== Sus scrofa XP_020925101.1 – ruvB-like 1 isoform X1 ==

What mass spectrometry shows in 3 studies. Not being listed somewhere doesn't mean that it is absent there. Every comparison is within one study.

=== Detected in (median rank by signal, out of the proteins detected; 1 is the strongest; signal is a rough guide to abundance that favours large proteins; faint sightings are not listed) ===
- muscle satellite cells	#720 of 2700 (1 study)
- heart	#760 of 1700 (1 study)
- skeletal muscle (upper arm)	#930 of 1600 (1 study)
- skeletal muscle	#1100 of 2100 (1 study)
- skeletal muscle (thigh)	#1000 of 1700 (1 study)